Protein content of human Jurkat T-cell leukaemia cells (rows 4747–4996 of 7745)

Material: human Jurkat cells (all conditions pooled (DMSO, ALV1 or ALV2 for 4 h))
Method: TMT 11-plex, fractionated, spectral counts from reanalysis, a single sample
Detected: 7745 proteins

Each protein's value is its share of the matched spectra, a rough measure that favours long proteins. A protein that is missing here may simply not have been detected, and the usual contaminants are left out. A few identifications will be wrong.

CHMP6 [Q96FZ7]: 49 ppm; DNAAF2 [Q9NVR5]: 49 ppm; TMEM30A [Q9NV96]: 49 ppm; PCGF2 [P35227]: 49 ppm; SSR4 [P51571]: 49 ppm; GNG5 [P63218]: 49 ppm; PXN [P49023]: 49 ppm; TBC1D25 [Q3MII6]: 49 ppm; SV2A [Q7L0J3]: 49 ppm; JMY [Q8N9B5]: 49 ppm; H1-2 [P16403]: 49 ppm; DR1 [Q01658]: 49 ppm; CD82 [P27701]: 49 ppm; UBE2D1 [P51668]: 49 ppm; SSR1 [P43307]: 49 ppm; LAMTOR2 [Q9Y2Q5]: 49 ppm; MRPL47 [Q9HD33]: 49 ppm; RUNX3 [Q13761]: 49 ppm; RBBP9 [O75884]: 49 ppm; FAM133B [Q5BKY9]: 49 ppm; MRPS2 [Q9Y399]: 49 ppm; TNFAIP8 [O95379]: 49 ppm; VPS72 [Q15906]: 49 ppm.
EME1 [Q96AY2]: 49 ppm; PDHX [O00330]: 49 ppm; MYCBP [Q99417]: 49 ppm; UBE2F [Q969M7]: 49 ppm; ISG15 [P05161]: 49 ppm; IKBKE [Q14164]: 49 ppm; PIAS2 [O75928]: 49 ppm; ARAP2 [Q8WZ64]: 49 ppm; DCAF4 [Q8WV16]: 49 ppm; LIMK2 [P53671]: 49 ppm; ASS1 [P00966]: 49 ppm; MLLT10 [P55197]: 49 ppm; SAMSN1 [Q9NSI8]: 49 ppm; ZDHHC5 [Q9C0B5]: 49 ppm; OXR1 [Q8N573]: 49 ppm; LPIN1 [Q14693]: 49 ppm; FAM53B [Q14153]: 49 ppm; RGS12 [O14924]: 49 ppm; CEP112 [Q8N8E3]: 49 ppm; LRP8 [Q14114]: 49 ppm; ATP11A [P98196]: 49 ppm; CCNL2 [Q96S94]: 49 ppm; RAB44 [Q7Z6P3]: 49 ppm.
WDR13 [Q9H1Z4]: 49 ppm; KIFAP3 [Q92845]: 49 ppm; TIPIN [Q9BVW5]: 49 ppm; MRPS30 [Q9NP92]: 49 ppm; GMEB1 [Q9Y692]: 49 ppm; SYF2 [O95926]: 49 ppm; RASSF2 [P50749]: 49 ppm; IRF3 [Q14653]: 49 ppm; FAM117B [Q6P1L5]: 49 ppm; DENND10 [Q8TCE6]: 49 ppm; SGF29 [Q96ES7]: 49 ppm; ZFYVE19 [Q96K21]: 49 ppm; HEMGN [Q9BXL5]: 49 ppm; NUFIP1 [Q9UHK0]: 49 ppm; APTX [Q7Z2E3]: 49 ppm; UBN2 [Q6ZU65]: 49 ppm; LRP12 [Q9Y561]: 49 ppm; ARMH3 [Q5T2E6]: 49 ppm; UBAP1 [Q9NZ09]: 49 ppm; EMB [Q6PCB8]: 49 ppm; MIER3 [Q7Z3K6]: 49 ppm; HSPA13 [P48723]: 49 ppm; PHC3 [Q8NDX5]: 49 ppm.
RAB43 [Q86YS6]: 49 ppm; LGALS8 [O00214]: 49 ppm; MNAT1 [P51948]: 49 ppm; CLEC16A [Q2KHT3]: 49 ppm; CDC37L1 [Q7L3B6]: 49 ppm; SPN [P16150]: 49 ppm; MRM1 [Q6IN84]: 49 ppm; METTL18 [O95568]: 49 ppm; ZBTB14 [O43829]: 49 ppm; C1orf198 [Q9H425]: 49 ppm; MPHOSPH6 [Q99547]: 49 ppm; TUBB3 [Q13509]: 49 ppm; SLC39A10 [Q9ULF5]: 49 ppm; BACC1 [Q8IXM2]: 49 ppm; RTN4IP1 [Q8WWV3]: 49 ppm; NBEA [Q8NFP9]: 49 ppm; RLIM [Q9NVW2]: 49 ppm; UTP23 [Q9BRU9]: 49 ppm; STARD7 [Q9NQZ5]: 49 ppm; FEM1B [Q9UK73]: 49 ppm; NUDT15 [Q9NV35]: 49 ppm; TSEN34 [Q9BSV6]: 49 ppm; DTNBP1 [Q96EV8]: 49 ppm.
VPS37A [Q8NEZ2]: 49 ppm; SRA1 [Q9HD15]: 49 ppm; GYG1 [P46976]: 49 ppm; PDF [Q9HBH1]: 49 ppm; RPP30 [P78346]: 49 ppm; PHLDB3 [Q6NSJ2]: 49 ppm; IFIH1 [Q9BYX4]: 49 ppm; NPHP4 [O75161]: 49 ppm; MRPL44 [Q9H9J2]: 49 ppm; RING1 [Q06587]: 49 ppm; MED6 [O75586]: 49 ppm; RPL7L1 [Q6DKI1]: 49 ppm; MLF2 [Q15773]: 45 ppm; BAHD1 [Q8TBE0]: 45 ppm; KCTD5 [Q9NXV2]: 45 ppm; TRIR [Q9BQ61]: 45 ppm; PGRMC1 [O00264]: 45 ppm; MRPS10 [P82664]: 45 ppm; CLGN [O14967]: 45 ppm; LAMTOR3 [Q9UHA4]: 45 ppm; TRAF3 [Q13114]: 45 ppm; PCLAF [Q15004]: 45 ppm; FRMD8 [Q9BZ67]: 45 ppm.
COX19 [Q49B96]: 45 ppm; ARL6IP4 [Q66PJ3]: 45 ppm; NUDT8 [Q8WV74]: 45 ppm; HVCN1 [Q96D96]: 45 ppm; PHF19 [Q5T6S3]: 45 ppm; MDM1 [Q8TC05]: 45 ppm; SGSM3 [Q96HU1]: 45 ppm; RRP7A [Q9Y3A4]: 45 ppm; NCKAP5L [Q9HCH0]: 45 ppm; TMEM106B [Q9NUM4]: 45 ppm; NDUFA3 [O95167]: 45 ppm; PUS3 [Q9BZE2]: 45 ppm; PSMC3IP [Q9P2W1]: 45 ppm; VTI1B [Q9UEU0]: 45 ppm; RNF34 [Q969K3]: 45 ppm; METTL25 [Q8N6Q8]: 45 ppm; MSL3 [Q8N5Y2]: 45 ppm; BBS7 [Q8IWZ6]: 45 ppm; TINF2 [Q9BSI4]: 45 ppm; FANCG [O15287]: 45 ppm; RPS6KB2 [Q9UBS0]: 45 ppm; MVB12A [Q96EY5]: 45 ppm; C11orf68 [Q9H3H3]: 45 ppm.
PLEKHA8 [Q96JA3]: 45 ppm; SP3 [Q02447]: 45 ppm; GAS7 [O60861]: 45 ppm; MTFR2 [Q6P444]: 45 ppm; BCS1L [Q9Y276]: 45 ppm; PNPLA2 [Q96AD5]: 45 ppm; FUT8 [Q9BYC5]: 45 ppm; NABP2 [Q9BQ15]: 45 ppm; LAMTOR5 [O43504]: 45 ppm; TAF1B [Q53T94]: 45 ppm; IP6K2 [Q9UHH9]: 45 ppm; RCCD1 [A6NED2]: 45 ppm; SAC3D1 [A6NKF1]: 45 ppm; SLC1A4 [P43007]: 45 ppm; KCTD20 [Q7Z5Y7]: 45 ppm; PISD [Q9UG56]: 45 ppm; APOBEC3G [Q9HC16]: 45 ppm; B3GAT3 [O94766]: 45 ppm; SNRNP48 [Q6IEG0]: 45 ppm; LARP1B [Q659C4]: 45 ppm; MCU [Q8NE86]: 45 ppm; LENG1 [Q96BZ8]: 45 ppm; MGRN1 [O60291]: 45 ppm.
POC1B [Q8TC44]: 45 ppm; MTHFSD [Q2M296]: 45 ppm; HSD17B8 [Q92506]: 45 ppm; XPNPEP3 [Q9NQH7]: 45 ppm; SKA2 [Q8WVK7]: 45 ppm; GALNT12 [Q8IXK2]: 45 ppm; CNOT11 [Q9UKZ1]: 45 ppm; RTEL1 [Q9NZ71]: 45 ppm; KIAA0319L [Q8IZA0]: 45 ppm; TBC1D7 [Q9P0N9]: 45 ppm; THG1L [Q9NWX6]: 45 ppm; MRM3 [Q9HC36]: 45 ppm; MRPL13 [Q9BYD1]: 45 ppm; CDC25B [P30305]: 45 ppm; POFUT2 [Q9Y2G5]: 45 ppm; CMSS1 [Q9BQ75]: 45 ppm; FIRRM [Q9NSG2]: 45 ppm; USP38 [Q8NB14]: 45 ppm; MARCHF7 [Q9H992]: 45 ppm; FAN1 [Q9Y2M0]: 45 ppm; ETV6 [P41212]: 45 ppm; UNC119 [Q13432]: 45 ppm; PRUNE1 [Q86TP1]: 45 ppm.
PRDM2 [Q13029]: 45 ppm; YIF1B [Q5BJH7]: 45 ppm; PDXK [O00764]: 45 ppm; RBMX2 [Q9Y388]: 45 ppm; BTN3A3 [O00478]: 45 ppm; RNF216 [Q9NWF9]: 45 ppm; BIN3 [Q9NQY0]: 45 ppm; DPH5 [Q9H2P9]: 45 ppm; MED30 [Q96HR3]: 45 ppm; CISD2 [Q8N5K1]: 45 ppm; APOBR [Q0VD83]: 45 ppm; ERCC6 [Q03468]: 45 ppm; AFDN [P55196]: 45 ppm; CLSTN1 [O94985]: 45 ppm; GLCCI1 [Q86VQ1]: 45 ppm; KATNAL1 [Q9BW62]: 45 ppm; ZSWIM8 [A7E2V4]: 45 ppm; ARHGEF11 [O15085]: 45 ppm; PRKAR1B [P31321]: 45 ppm; UBE2E1 [P51965]: 45 ppm; RFK [Q969G6]: 45 ppm; MRPL16 [Q9NX20]: 45 ppm; MAPK8 [P45983]: 45 ppm.
ATG4C [Q96DT6]: 45 ppm; ZNF142 [P52746]: 45 ppm; RPGRIP1L [Q68CZ1]: 45 ppm; UBE2H [P62256]: 45 ppm; TMEM131 [Q92545]: 45 ppm; CCDC66 [A2RUB6]: 45 ppm; HINT2 [Q9BX68]: 45 ppm; SEPTIN3 [Q9UH03]: 45 ppm; EPB41L5 [Q9HCM4]: 45 ppm; ATG2A [Q2TAZ0]: 45 ppm; ALG13 [Q9NP73]: 45 ppm; SEMA4A [Q9H3S1]: 45 ppm; NT5C3B [Q969T7]: 45 ppm; ZBTB44 [Q8NCP5]: 45 ppm; ZNF574 [Q6ZN55]: 45 ppm; CBR3 [O75828]: 45 ppm; TRIM3 [O75382]: 45 ppm; CYP20A1 [Q6UW02]: 45 ppm; CCND3 [P30281]: 45 ppm; ZNF644 [Q9H582]: 45 ppm; POLE2 [P56282]: 45 ppm; GTF2H2 [Q13888]: 45 ppm; KLHL26 [Q53HC5]: 45 ppm.
ULK3 [Q6PHR2]: 45 ppm; TBC1D10C [Q8IV04]: 45 ppm; WASF1 [Q92558]: 45 ppm; CCDC82 [Q8N4S0]: 45 ppm; CNTROB [Q8N137]: 45 ppm; RHEB [Q15382]: 45 ppm; KDSR [Q06136]: 45 ppm; PDSS1 [Q5T2R2]: 45 ppm; YOD1 [Q5VVQ6]: 45 ppm; FAM107B [Q9H098]: 45 ppm; TIMM10 [P62072]: 45 ppm; PIK3R2 [O00459]: 45 ppm; KIF1C [O43896]: 45 ppm; DAPK3 [O43293]: 45 ppm; FADS1 [O60427]: 45 ppm; NDUFC2 [O95298]: 45 ppm; MRPS28 [Q9Y2Q9]: 45 ppm; TCAF1 [Q9Y4C2]: 45 ppm; TBC1D31 [Q96DN5]: 45 ppm; NDOR1 [Q9UHB4]: 45 ppm.